Title: Mus musculus Dock6 – Dedicator of cytokinesis protein 6

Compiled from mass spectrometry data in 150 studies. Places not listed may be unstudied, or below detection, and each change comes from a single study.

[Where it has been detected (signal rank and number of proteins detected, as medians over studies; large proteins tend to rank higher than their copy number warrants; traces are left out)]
• ovary — no. 340 of 5900 (1 study)
• glomerular endothelial cells — no. 460 of 4000 (1 study)
• liver endothelial cells — no. 520 of 4100 (1 study)
• liver sinusoidal endothelial cells — no. 750 of 6500 (1 study)
• glomeruli — no. 1100 of 9700 (1 study)
• bEnd.3 cells — no. 880 of 5300 (2 studies, 740 to 1000)
• mesangial cells — no. 740 of 3500 (1 study)
• forebrain — no. 1300 of 7600 (1 study)
• posterior presomitic mesoderm — no. 1500 of 7400 (1 study)
• kidney glomerulus — no. 1700 of 8800 (1 study)
• mini-oocytes — no. 1600 of 6000 (1 study)
• anterior presomitic mesoderm — no. 1900 of 7500 (1 study)
• cerebral microvessels — no. 1100 of 2300 (1 study)
• colon epithelium (Mus musculus with Citrobacter rodentium) — no. 1900 of 6300 (1 study)
• somites — no. 2100 of 7500 (1 study)
• colon epithelial cells — no. 2100 of 7300 (2 studies, 1800 to 2500)
• lung — no. 2100 of 6300 (15 studies, middle half 1800 to 2500)
• subcutaneous adipose tissue — no. 2400 of 8700 (1 study)
• spermatocytes — no. 2200 of 7000 (1 study)
• glomerulus — no. 1900 of 5100 (4 studies, 1600 to 3000)
• heart left ventricle — no. 1900 of 5100 (2 studies, 1500 to 2400)
• podocytes — no. 1700 of 3500 (1 study)
• embryonic stem cells — no. 2100 of 5200 (21 studies, middle half 1100 to 2600)
• visceral adipose tissue — no. 2700 of 8700 (1 study)
• brain endothelial cells — no. 2000 of 4300 (5 studies, 610 to 2100)
• distal colon — no. 2400 of 6000 (1 study)
• brown adipose tissue — no. 2500 of 6300 (2 studies, 2300 to 2700)
• cortical GFP-negative cells — no. 2100 of 3900 (2 studies, 1900 to 2200)
• spermatogonia — no. 2600 of 5900 (2 studies, 2200 to 3000)
• ileum — no. 2700 of 6100 (1 study)
• C2C12 myotubes — no. 2500 of 5400 (2 studies, 1200 to 3900)
• embryo head — no. 3000 of 7400 (1 study)
• CGR8 cells — no. 2800 of 6000 (1 study)
• proximal colon — no. 2800 of 5900 (1 study)
• gastruloids — no. 2600 of 5000 (1 study)
• round spermatids — no. 2900 of 6100 (2 studies, 2200 to 3600)
• circle of Willis — no. 2400 of 4000 (1 study)
• cortical astrocytes — no. 3100 of 6500 (1 study)
• spleen — no. 3700 of 8800 (2 studies, 2300 to 5200)
• colon — no. 3600 of 8200 (4 studies, 2200 to 4600)
• lung tumor — no. 3000 of 5500 (1 study)
• heart — no. 2900 of 4900 (9 studies, middle half 2100 to 3900)
• NSC-34 cells — no. 3300 of 6300 (1 study)
• testis — no. 3400 of 6600 (6 studies, 2700 to 5300)
• thoracic aorta — no. 3800 of 7900 (1 study)
• cardiac outflow tract — no. 3400 of 6200 (1 study)
• head — no. 3400 of 5800 (1 study)
• C2C12 cells — no. 3900 of 7200 (1 study)
• gonadal white adipocytes — no. 4000 of 7600 (1 study)
• diaphragm — no. 3600 of 6100 (1 study)
• kidney — no. 3600 of 6200 (8 studies, middle half 3100 to 4700)
• left ventricle — no. 3300 of 5100 (2 studies, 3100 to 3400)
• right ventricle — no. 3300 of 5100 (1 study)
• Th17 cells — no. 3600 of 6000 (1 study)
• embryonic fibroblasts — no. 3900 of 6700 (1 study)
• cardiomyocytes — no. 3500 of 5500 (1 study)
• dentate gyrus — no. 3300 of 4700 (1 study)
• intestinal epithelial cells — no. 4100 of 7300 (1 study)
• BV-2 cells — no. 3800 of 6100 (2 studies, 3400 to 4200)
• right atrium — no. 3600 of 5500 (2 studies, 3600 to 3700)
• adipose tissue — no. 4000 of 6500 (1 study)
• pluripotent stem cells — no. 4100 of 7000 (1 study)
• left atrium — no. 3600 of 5300 (2 studies, 3500 to 3700)
• sciatic nerve — no. 4100 of 6700 (2 studies, 4100 to 4200)
• LM3 cells — no. 3900 of 5800 (1 study)
• primary myoblasts — no. 4200 of 6000 (1 study)
• brain — no. 5300 of 9400 (3 studies, 4600 to 6700)
• N9 microglia — no. 4400 of 6300 (1 study)
• B cells — no. 4900 of 7500 (1 study)
• pancreatic islets — no. 5200 of 8500 (2 studies, 5000 to 5500)
• liver — no. 5200 of 8300 (8 studies, middle half 4700 to 5300)
• cerebral cortex — no. 5300 of 8600 (1 study)
• fibroblasts — no. 5200 of 7900 (1 study)
• B16-F10 cells — no. 5100 of 7400 (1 study)
• CD8+ T cells — no. 5300 of 7700 (1 study)
• hippocampus — no. 5600 of 8400 (1 study)
• hepatoma cells — no. 6000 of 8600 (1 study)

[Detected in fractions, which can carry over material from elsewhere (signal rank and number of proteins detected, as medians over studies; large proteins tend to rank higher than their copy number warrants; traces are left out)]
• embryonic stem cells, mitotic chromosomes — no. 510 of 3100 (1 study)
• cerebellum, synaptic membranes — no. 640 of 3000 (1 study)
• embryonic stem cells, nucleus — no. 830 of 4200 (1 study)
• pluripotent stem cells, chromatin — no. 1500 of 5600 (1 study)
• bone marrow, membranes — no. 2500 of 8900 (1 study)

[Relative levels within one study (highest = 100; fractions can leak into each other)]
• glomerular endothelial cells 100, mesangial cells 54, podocytes 13

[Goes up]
• splenic follicular B cells from mice, sorted and activated in culture with anti-IgM and IL-4 for 24 h; Myc knockout vs control: 1.7-fold (n=3)
• CD19+ B cells sorted from lymph nodes of adult C57BL/6 mice; LPS and IL-4 (24 h) vs naive: 3.6-fold (n=3)
• EpCAM+ colonic epithelial cells sorted from distal colon of C57BL/6 mice; C. rodentium-attached vs non-attached cells, wild-type infection at 6 dpi: 1.3-fold (n=3)
• mouse E14 embryonic stem cells; mTOR inhibitor (48 h) vs untreated: 1.9-fold (n=3)
• quiescent primary lung fibroblasts from mice, grown to confluence in culture; 32 °C vs 37 °C, both in 350 mOsm/l medium: 1.5-fold (n=2)
• allograft tumors of mouse melanoma cells grown in C57BL/6 mice; Ndufs4 knockout vs non-targeting control: 1.5-fold (n=4)
• oocyte-like cells (mini-oocytes) induced in culture from mouse embryonic stem cells vs fully grown oocytes collected from ovaries of mice; 4F mini-oocytes (day 21) vs in vivo fully grown oocytes: 8.5-fold (n=3)
• oocyte-like cells (mini-oocytes) induced in culture from mouse embryonic stem cells vs fully grown oocytes collected from ovaries of mice; 8F mini-oocytes (day 21) vs in vivo fully grown oocytes: 4.7-fold (n=3)
• pancreatic islets of female mice; beta-cell Vps41 knockout vs floxed control: 1.6-fold (n=3)
• right ventricle of adult mice; high-fat diet, L-NAME and chronic hypoxia vs standard chow diet: 1.8-fold (n=4)

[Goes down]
• mouse embryonic stem cells (E14TG2a) differentiated towards epiblast-like cells; 48 h of epiblast-like cell induction vs untreated: 2.9-fold (n=4)
• mouse embryonic stem cells (E14TG2a) differentiated towards epiblast-like cells; 72 h of epiblast-like cell induction vs untreated: 4.4-fold (n=4)
• mouse E14Tg2a embryonic stem cells; epiblast-like stem cells (72 h) vs 2iL ground state: 2.2-fold (n=3)
• mouse E14Tg2a embryonic stem cells; 2iL to serum/LIF for 3 days vs 2iL: 2-fold (n=3)
• mouse E14Tg2a embryonic stem cells; CHIR99021 only (PD0325901 withdrawn) for 1 day vs 2iL: 1.5-fold (n=3)
• mouse embryonic stem cell-derived gastruloids; 72 h vs 0 h: 1.7-fold (n=3)
• mouse embryonic stem cell-derived gastruloids; 96 h vs 0 h: 2-fold (n=3)
• mouse embryonic stem cell-derived gastruloids; 120 h vs 0 h: 2.2-fold (n=3)
• kidney of C57BL/6J mice; 4 weeks vs 1 week of age: 1.6-fold (n=10)
• oocytes isolated from mouse ovaries; postnatal day 5 vs day 2: 1.6-fold (n=6)
• oocytes isolated from mouse ovaries; postnatal day 10 vs day 5: 1.9-fold (n=6)
• testes of adult mice; Mov10l1 conditional knockout vs littermate control: 2.2-fold (n=5)

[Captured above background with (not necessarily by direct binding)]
• anti-FLAG pull-downs from Eif4a2-knockout mouse embryonic stem cells; FLAG-Eif4a2 PTC pull-down vs empty FLAG vector: quantified only in Eif4a2 PTC (n=3)
• biotinylated proteins captured from hippocampal CA1 of mice; PSD95-TurboID in stratum radiatum vs control TurboID: quantified only in Stratum radiatum (n=4)

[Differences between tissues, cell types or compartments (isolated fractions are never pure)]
• Mus musculus; brain capillary fraction vs whole brain lysate: 6.6-fold higher (n=4)
• Mus musculus; isolated brain endothelial cells vs full brain tissue: 480-fold higher (n=4)
• fractions of E14 mouse embryonic stem cells; nuclear extract vs cytosolic fraction: 4.2-fold higher (n=2)
• FACS-sorted cells from mouse embryonic stem cell-derived gastruloids; BFP-positive vs reporter-negative cells: 5.1-fold higher (n=3)
• Mus musculus; kidney vs brain: 1.6-fold higher (n=2)
• Mus musculus; liver vs brain: 1.3-fold higher (n=2)
• Mus musculus nuclear extract; lung vs liver, ZT7: 4-fold higher (n=3)
• Mus musculus nuclear extract; lung vs liver, ZT10: 6.7-fold higher (n=3)
• Mus musculus; mesangial cells vs endothelial cells: 1.7-fold lower (n=5)
• mouse neural stem cells; nucleus vs cytosol: 1.7-fold higher (n=4)
• Mus musculus; podocytes vs endothelial cells: 6.5-fold lower (n=5)

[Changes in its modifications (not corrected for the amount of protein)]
• S1223 phosphorylation (Q8VDR9): Erk1-knockout, Erk2-null mouse embryonic stem cells expressing analogue-sensitive Erk2 Q103A and inducible cRAF-ErT2; 4OHT induction of cRAF-ErT2 (2 h) vs non-induced, both with DMSO: 2.4-fold higher (n=3)
• S1223 phosphorylation (Q8VDR9): Erk1-knockout, Erk2-null mouse embryonic stem cells expressing analogue-sensitive Erk2 Q103A and inducible cRAF-ErT2; 1-NM-PP1 vs DMSO pretreatment, both with 4OHT induction: 1.7-fold lower (n=3)
• S186 and/or S189 phosphorylation (E9QPN7): mouse embryonic stem cells (E14TG2a) differentiated towards epiblast-like cells; 72 h of epiblast-like cell induction vs untreated: 1.9-fold lower (n=4)
• S878 phosphorylation (E9QPN7): mouse embryonic stem cells grown in SILAC medium; etoposide (0.5 µM, 4 h) vs untreated: 1.6-fold higher (n=2)
• S878 phosphorylation (Q8VDR9): Erk1-knockout, Erk2-null mouse embryonic stem cells expressing analogue-sensitive Erk2 Q103A and inducible cRAF-ErT2; 4OHT induction of cRAF-ErT2 (2 h) vs non-induced, both with DMSO: 1.4-fold higher (n=3)